== Macaca fascicularis NLN, Neurolysin ==

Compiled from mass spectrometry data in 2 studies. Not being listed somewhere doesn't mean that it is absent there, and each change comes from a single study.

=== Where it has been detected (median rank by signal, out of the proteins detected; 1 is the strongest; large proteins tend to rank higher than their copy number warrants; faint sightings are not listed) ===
- liver; no. 2500 of 4300 (1 study)
- spinal cord; no. 2800 of 5200 (1 study)
- cerebral cortex; no. 3000 of 5300 (1 study)